# Protein abundance in human JJN3 multiple myeloma cells [1-281 of 8448]

This is the whole-cell proteome of JJN3, a human multiple myeloma cell line derived from malignant plasma cells, measured by isobaric-tag mass spectrometry. These cells served as the unmodified control in a study of KANSL2, a subunit of the non-specific lethal (NSL) complex that works with the acetyltransferase KAT8 to acetylate histones and other proteins.

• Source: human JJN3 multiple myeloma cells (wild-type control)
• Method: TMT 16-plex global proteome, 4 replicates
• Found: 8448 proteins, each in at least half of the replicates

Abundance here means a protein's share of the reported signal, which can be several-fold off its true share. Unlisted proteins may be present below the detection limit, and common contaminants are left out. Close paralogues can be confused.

• AHNAK, Neuroblast differentiation-associated protein AHNAK  5300 ppm
• MYH9, Myosin-9  4600 ppm
• PRKDC, DNA-dependent protein kinase catalytic subunit  3500 ppm
• PKM, Pyruvate kinase  3100 ppm
• ENO1, Alpha-enolase  3100 ppm
• HSP90B1, Endoplasmin  2900 ppm
• EEF1A1/EEF1A1P5, Elongation factor 1-alpha 1  2700 ppm
• HSPD1, 60 kDa heat shock protein, mitochondrial  2400 ppm
• EEF2, Elongation factor 2  2400 ppm
• HSP90AB1, Heat shock protein HSP 90-beta  2400 ppm
• FASN, Fatty acid synthase  2300 ppm
• SPTAN1, Spectrin alpha chain, non-erythrocytic 1  2300 ppm
• ACTB, Actin, cytoplasmic 1  2100 ppm
• FLNA, Filamin-A  2100 ppm
• HSPA5, Endoplasmic reticulum chaperone BiP  2000 ppm
• HLA-DRA, HLA class II histocompatibility antigen, DR alpha chain  2000 ppm
• DYNC1H1, Cytoplasmic dynein 1 heavy chain 1  1900 ppm
• ALDOA, Fructose-bisphosphate aldolase A  1900 ppm
• MTHFD1, C-1-tetrahydrofolate synthase, cytoplasmic  1700 ppm
• PARP1, Poly [ADP-ribose] polymerase 1  1700 ppm
• GAPDH, Glyceraldehyde-3-phosphate dehydrogenase  1700 ppm
• CANX, Calnexin  1700 ppm
• MACF1, Microtubule actin crosslinking factor 1  1600 ppm
• HSPA8, Heat shock cognate 71 kDa protein  1600 ppm
• PLEC, Plectin  1600 ppm
• TLN1, Talin-1  1500 ppm
• MAP4, Microtubule-associated protein  1500 ppm
• GCN1, Stalled ribosome sensor GCN1  1500 ppm
• H4C1, Histone H4  1500 ppm
• PGK1, Phosphoglycerate kinase 1  1400 ppm
• HYOU1, Hypoxia up-regulated protein 1  1400 ppm
• MKI67, Proliferation marker protein Ki-67  1400 ppm
• HNRNPU, Heterogeneous nuclear ribonucleoprotein U  1400 ppm
• HNRNPM, Heterogeneous nuclear ribonucleoprotein M  1400 ppm
• TPR, Nucleoprotein TPR  1400 ppm
• H2BC21/H2BC11, Histone H2B type 2-E  1400 ppm
• SPTBN1, Spectrin beta chain, non-erythrocytic 1  1400 ppm
• CALR, Calreticulin  1400 ppm
• CFL1, Cofilin-1  1300 ppm
• TUBB4B, Tubulin beta-4B chain  1300 ppm
• EPRS1, Bifunctional glutamate/proline--tRNA ligase  1300 ppm
• IMPDH2, Inosine-5'-monophosphate dehydrogenase 2  1300 ppm
• PDIA3, Protein disulfide-isomerase A3  1300 ppm
• RANBP2, E3 SUMO-protein ligase RanBP2  1300 ppm
• NUMA1, Nuclear mitotic apparatus protein 1  1300 ppm
• ATP5F1A, ATP synthase F(1) complex subunit alpha, mitochondrial  1300 ppm
• PRDX1, Peroxiredoxin-1  1200 ppm
• NCL, Nucleolin  1200 ppm
• HNRNPC, Heterogeneous nuclear ribonucleoproteins C1/C2  1200 ppm
• IPO5, Importin-5  1200 ppm
• YWHAZ, 14-3-3 protein zeta/delta  1200 ppm
• HSPH1, Heat shock protein 105 kDa  1200 ppm
• VIM, Vimentin  1200 ppm
• TUBA1B, Tubulin alpha-1B chain  1200 ppm
• TPI1, Triosephosphate isomerase  1200 ppm
• CKAP5, Cytoskeleton-associated protein 5  1100 ppm
• VCP, Transitional endoplasmic reticulum ATPase  1100 ppm
• CLTC, Clathrin heavy chain 1  1100 ppm
• TUFM, Elongation factor Tu, mitochondrial  1100 ppm
• GART, Trifunctional purine biosynthetic protein adenosine-3  1100 ppm
• HSPA4, Heat shock 70 kDa protein 4  1100 ppm
• ACLY, ATP-citrate synthase  1100 ppm
• EIF4G1, Eukaryotic translation initiation factor 4 gamma 1  1100 ppm
• PRPF8, Pre-mRNA-processing-splicing factor 8  1100 ppm
• VARS1, Valine--tRNA ligase  1100 ppm
• LRPPRC, Leucine-rich PPR motif-containing protein, mitochondrial  1100 ppm
• DST, Dystonin  1100 ppm
• HUWE1, E3 ubiquitin-protein ligase HUWE1  1100 ppm
• FABP5, Fatty acid-binding protein 5  1000 ppm
• STAT1, Signal transducer and activator of transcription 1-alpha/beta  1000 ppm
• LCP1, Plastin-2  1000 ppm
• HSPA9, Stress-70 protein, mitochondrial  1000 ppm
• IQGAP1, Ras GTPase-activating-like protein IQGAP1  980 ppm
• P4HB, Protein disulfide-isomerase  980 ppm
• RNF213, E3 ubiquitin-protein ligase RNF213  970 ppm
• SYNCRIP, Heterogeneous nuclear ribonucleoprotein Q  970 ppm
• FMNL1, Formin-like protein 1  970 ppm
• ATP1A1, Sodium/potassium-transporting ATPase subunit alpha-1  960 ppm
• EEF1D, Elongation factor 1-delta  950 ppm
• HNRNPA2B1, Heterogeneous nuclear ribonucleoproteins A2/B1  950 ppm
• CCT5, T-complex protein 1 subunit epsilon  950 ppm
• KPNB1, Importin subunit beta-1  940 ppm
• CAD, Multifunctional protein CAD  940 ppm
• MSN, Moesin  920 ppm
• EFTUD2, 116 kDa U5 small nuclear ribonucleoprotein component  910 ppm
• SNRNP200, U5 small nuclear ribonucleoprotein 200 kDa helicase  900 ppm
• GOT2, Aspartate aminotransferase, mitochondrial  890 ppm
• TXNDC5, Thioredoxin domain-containing protein 5  890 ppm
• PRRC2C, Protein PRRC2C  890 ppm
• SMC1A, Structural maintenance of chromosomes protein 1A  890 ppm
• TCP1, T-complex protein 1 subunit alpha  880 ppm
• UBA1, Ubiquitin-like modifier-activating enzyme 1  870 ppm
• NUP153, Nuclear pore complex protein Nup153  870 ppm
• TRAP1, Heat shock protein 75 kDa, mitochondrial  860 ppm
• ATIC, Bifunctional purine biosynthesis protein ATIC  850 ppm
• NPM1, Nucleophosmin  850 ppm
• CCT3, T-complex protein 1 subunit gamma  850 ppm
• RPA1, Replication protein A 70 kDa DNA-binding subunit  840 ppm
• TOP2A, DNA topoisomerase 2-alpha  840 ppm
• PPIA, Peptidyl-prolyl cis-trans isomerase A  840 ppm
• TRIM28, Transcription intermediary factor 1-beta  820 ppm
• NASP, Nuclear autoantigenic sperm protein  820 ppm
• GOLGB1, Golgin subfamily B member 1  820 ppm
• PPIB, Peptidyl-prolyl cis-trans isomerase B  810 ppm
• YWHAE, 14-3-3 protein epsilon  810 ppm
• SON, Protein SON  810 ppm
• MPI, Mannose-6-phosphate isomerase  800 ppm
• CHD4, Chromodomain-helicase-DNA-binding protein 4  800 ppm
• TARS1, Threonine--tRNA ligase 1, cytoplasmic  800 ppm
• EIF3A, Eukaryotic translation initiation factor 3 subunit A  800 ppm
• UBR4, E3 ubiquitin-protein ligase UBR4  800 ppm
• MDH2, Malate dehydrogenase, mitochondrial  800 ppm
• SMARCC1, SWI/SNF complex subunit SMARCC1  800 ppm
• XRCC6, X-ray repair cross-complementing protein 6  790 ppm
• HMGB1/HMGB1P1, High mobility group protein B1  790 ppm
• GPI, Glucose-6-phosphate isomerase  790 ppm
• MYBBP1A, Myb-binding protein 1A  780 ppm
• PDCD11, Protein RRP5 homolog  780 ppm
• LMNB1, Lamin-B1  780 ppm
• PDIA4, Protein disulfide-isomerase  780 ppm
• OPA1, Dynamin-like GTPase OPA1, mitochondrial  770 ppm
• STIP1, Stress-induced-phosphoprotein 1  770 ppm
• DHX9, ATP-dependent RNA helicase A  770 ppm
• EHD1, EH domain-containing protein 1  770 ppm
• IDH2, Isocitrate dehydrogenase [NADP], mitochondrial  770 ppm
• TPP2, Tripeptidyl-peptidase 2  760 ppm
• AARS1, Alanine--tRNA ligase, cytoplasmic  760 ppm
• DDX21, Nucleolar RNA helicase 2  760 ppm
• KHSRP, Far upstream element-binding protein 2  750 ppm
• ACTN1, Alpha-actinin-1  750 ppm
• CCT2, T-complex protein 1 subunit beta  750 ppm
• KARS1, Lysine--tRNA ligase  750 ppm
• KRT8, Keratin, type II cytoskeletal 8  750 ppm
• ILF3, Interleukin enhancer-binding factor 3  750 ppm
• USP7, Ubiquitin carboxyl-terminal hydrolase 7  740 ppm
• IARS1, Isoleucine--tRNA ligase, cytoplasmic  740 ppm
• CNDP2, Cytosolic non-specific dipeptidase  740 ppm
• XRCC5, X-ray repair cross-complementing protein 5  740 ppm
• SFPQ, Splicing factor, proline- and glutamine-rich  740 ppm
• TOP1, DNA topoisomerase 1  740 ppm
• MCM5, DNA replication licensing factor MCM5  740 ppm
• UGGT1, UDP-glucose:glycoprotein glucosyltransferase 1  730 ppm
• NONO, Non-POU domain-containing octamer-binding protein  730 ppm
• HADHA, Trifunctional enzyme subunit alpha, mitochondrial  730 ppm
• CCT8, T-complex protein 1 subunit theta  720 ppm
• LDHA, L-lactate dehydrogenase A chain  710 ppm
• RRBP1, Ribosome-binding protein 1  700 ppm
• PGAM1, Phosphoglycerate mutase 1  700 ppm
• TOP2B, DNA topoisomerase 2-beta  700 ppm
• RPN1, Dolichyl-diphosphooligosaccharide--protein glycosyltransferase subunit 1  700 ppm
• RO60, RNA-binding protein RO60  700 ppm
• EIF5B, Eukaryotic translation initiation factor 5B  700 ppm
• HLA-A, HLA class I histocompatibility antigen, A alpha chain  690 ppm
• SMC3, Structural maintenance of chromosomes protein 3  690 ppm
• PSMA6, Proteasome subunit alpha type-6  690 ppm
• PDIA6, Protein disulfide-isomerase A6  690 ppm
• PDCD6IP, Programmed cell death 6-interacting protein  690 ppm
• EIF4G2, Eukaryotic translation initiation factor 4 gamma 2  690 ppm
• DDX18, ATP-dependent RNA helicase DDX18  690 ppm
• SERBP1, SERPINE1 mRNA-binding protein 1  680 ppm
• CAP1, Adenylyl cyclase-associated protein 1  680 ppm
• LARS1, Leucine--tRNA ligase, cytoplasmic  680 ppm
• PSMD11, 26S proteasome non-ATPase regulatory subunit 11  680 ppm
• HSPA1B/HSPA1A, Heat shock 70 kDa protein 1B  670 ppm
• MDN1, Midasin  670 ppm
• PPA1, Inorganic pyrophosphatase  670 ppm
• ANXA6, Annexin A6  660 ppm
• ACTR3, Actin-related protein 3  660 ppm
• UBA2, SUMO-activating enzyme subunit 2  650 ppm
• LETM1, Mitochondrial proton/calcium exchanger protein  650 ppm
• NOP56, Nucleolar protein 56  650 ppm
• ROCK1, Rho-associated protein kinase 1  650 ppm
• MDC1, Mediator of DNA damage checkpoint protein 1  650 ppm
• MATR3, Matrin-3  650 ppm
• KIF5B, Kinesin-1 heavy chain  650 ppm
• DOCK2, Dedicator of cytokinesis protein 2  640 ppm
• HNRNPH1, Heterogeneous nuclear ribonucleoprotein H  640 ppm
• EPB41L2, Band 4.1-like protein 2  640 ppm
• ARFGEF2, Brefeldin A-inhibited guanine nucleotide-exchange protein 2  630 ppm
• UBR5, E3 ubiquitin-protein ligase UBR5  630 ppm
• MIA3, Transport and Golgi organization protein 1 homolog  630 ppm
• EDC4, Enhancer of mRNA-decapping protein 4  630 ppm
• UBAP2L, Ubiquitin-associated protein 2-like  620 ppm
• GTF2I, General transcription factor II-I  620 ppm
• CCT4, T-complex protein 1 subunit delta  620 ppm
• YWHAQ, 14-3-3 protein theta  620 ppm
• HNRNPK, Heterogeneous nuclear ribonucleoprotein K  620 ppm
• HMGCS1, Hydroxymethylglutaryl-CoA synthase, cytoplasmic  620 ppm
• ERP29, Endoplasmic reticulum resident protein 29  620 ppm
• SRRT, Serrate RNA effector molecule homolog  610 ppm
• MBD2, Methyl-CpG-binding domain protein 2  610 ppm
• LMNA, Prelamin-A/C  610 ppm
• EIF4A3, Eukaryotic initiation factor 4A-III  610 ppm
• NOTCH2, Neurogenic locus notch homolog protein 2  610 ppm
• COPB1, Coatomer subunit beta  610 ppm
• COPA, Coatomer subunit alpha  610 ppm
• CYRIB, CYFIP-related Rac1 interactor B  600 ppm
• ACAA2, 3-ketoacyl-CoA thiolase, mitochondrial  600 ppm
• DDX17, Probable ATP-dependent RNA helicase DDX17  600 ppm
• HSP90AA1, Heat shock protein HSP 90-alpha  600 ppm
• HNRNPUL2, Heterogeneous nuclear ribonucleoprotein U-like protein 2  600 ppm
• VASP, Vasodilator-stimulated phosphoprotein  600 ppm
• SUPT16H, FACT complex subunit SPT16  600 ppm
• CNOT1, CCR4-NOT transcription complex subunit 1  600 ppm
• SF3B2, Splicing factor 3B subunit 2  600 ppm
• PFKP, ATP-dependent 6-phosphofructokinase, platelet type  600 ppm
• SMCHD1, Structural maintenance of chromosomes flexible hinge domain-containing protein 1  590 ppm
• VCL, Vinculin  590 ppm
• ZNF217, Zinc finger protein 217  590 ppm
• PRKCSH, Glucosidase 2 subunit beta  590 ppm
• ACACA, Acetyl-CoA carboxylase 1  590 ppm
• NUDC, Nuclear migration protein nudC  590 ppm
• RAD50, DNA repair protein RAD50  590 ppm
• CCT7, T-complex protein 1 subunit eta  590 ppm
• SND1, Staphylococcal nuclease domain-containing protein 1  590 ppm
• MYO18A, Unconventional myosin-XVIIIa  590 ppm
• PUF60, Poly(U)-binding-splicing factor PUF60  590 ppm
• ADAR, Double-stranded RNA-specific adenosine deaminase  590 ppm
• ARID1A, AT-rich interactive domain-containing protein 1A  590 ppm
• PFN1, Profilin-1  580 ppm
• TCOF1, Treacle protein  580 ppm
• MCM3, DNA replication licensing factor MCM3  580 ppm
• C1QBP, Complement component 1 Q subcomponent-binding protein, mitochondrial  580 ppm
• DDX1, ATP-dependent RNA helicase DDX1  580 ppm
• UBTF, Nucleolar transcription factor 1  580 ppm
• VPS13C, Intermembrane lipid transfer protein VPS13C  570 ppm
• SF3A1, Splicing factor 3A subunit 1  570 ppm
• SMC2, Structural maintenance of chromosomes protein 2  570 ppm
• TPT1, Translationally-controlled tumor protein  570 ppm
• USP14, Ubiquitin carboxyl-terminal hydrolase 14  570 ppm
• HSD17B4, Peroxisomal multifunctional enzyme type 2  560 ppm
• CHD7, Chromodomain-helicase-DNA-binding protein 7  560 ppm
• LMNB2, Lamin-B2  560 ppm
• CSDE1, Cold shock domain-containing protein E1  560 ppm
• ARHGDIB, Rho GDP-dissociation inhibitor 2  560 ppm
• INPP5D, Phosphatidylinositol 3,4,5-trisphosphate 5-phosphatase 1  560 ppm
• TNKS1BP1, 182 kDa tankyrase-1-binding protein  560 ppm
• ACTN4, Alpha-actinin-4  560 ppm
• RUVBL2, RuvB-like 2  560 ppm
• HCFC1, Host cell factor 1  560 ppm
• SEPTIN9, Septin-9  560 ppm
• ABCF1, ATP-binding cassette sub-family F member 1  550 ppm
• POLD1, DNA polymerase delta catalytic subunit  550 ppm
• HADHB, Trifunctional enzyme subunit beta, mitochondrial  550 ppm
• CDC5L, Cell division cycle 5-like protein  550 ppm
• KTN1, Kinectin  550 ppm
• NDUFS1, NADH-ubiquinone oxidoreductase 75 kDa subunit, mitochondrial  550 ppm
• SRP54, Signal recognition particle subunit SRP54  550 ppm
• IL16, Pro-interleukin-16  550 ppm
• RPL4, Large ribosomal subunit protein uL4  550 ppm
• HLA-DRB1, HLA class II histocompatibility antigen, DRB1 beta chain  550 ppm
• SRRM2, Serine/arginine repetitive matrix protein 2  550 ppm
• ACIN1, Apoptotic chromatin condensation inducer 1  540 ppm
• MTDH, Protein LYRIC  540 ppm
• RSL1D1, Ribosomal L1 domain-containing protein 1  540 ppm
• ALDOC, Fructose-bisphosphate aldolase C  540 ppm
• SF3B1, Splicing factor 3B subunit 1  540 ppm
• ABCF2, ATP-binding cassette sub-family F member 2  540 ppm
• YARS1, Tyrosine--tRNA ligase, cytoplasmic  540 ppm
• GARS1, Glycine--tRNA ligase  540 ppm
• MCM6, DNA replication licensing factor MCM6  540 ppm
• NME2, Nucleoside diphosphate kinase B  530 ppm
• EIF3M, Eukaryotic translation initiation factor 3 subunit M  530 ppm
• DIAPH1, Protein diaphanous homolog 1  530 ppm
• RPL5, Large ribosomal subunit protein uL18  530 ppm
• PCNT, Pericentrin  530 ppm
• NARS1, Asparagine--tRNA ligase, cytoplasmic  530 ppm
• HEATR1, HEAT repeat-containing protein 1  530 ppm
• HNRNPL, Heterogeneous nuclear ribonucleoprotein L  520 ppm
• RPL17, Large ribosomal subunit protein uL22  520 ppm
• PTMA, Prothymosin alpha  520 ppm
• UCHL5, Ubiquitin carboxyl-terminal hydrolase isozyme L5  520 ppm
• GGH, Gamma-glutamyl hydrolase  520 ppm
• LDHB, L-lactate dehydrogenase B chain  520 ppm
• H2AX/H2AC1, Histone H2AX  520 ppm
• EEF1B2, Elongation factor 1-beta  520 ppm
• IMMT, MICOS complex subunit MIC60  520 ppm
• FLII, Protein flightless-1 homolog  520 ppm
• HNRNPD, Heterogeneous nuclear ribonucleoprotein D0  520 ppm
• TFRC, Transferrin receptor protein 1  520 ppm
• IQGAP2, Ras GTPase-activating-like protein IQGAP2  520 ppm

Large scaffolding and repair proteins such as AHNAK, myosin-9 and DNA-PK catalytic subunit lead the list, alongside glycolytic enzymes and translation factors. ER chaperones (endoplasmin, BiP, calreticulin, calnexin) rank high, consistent with the secretory machinery of plasma cells. The HLA class II DR alpha chain is among the most abundant proteins.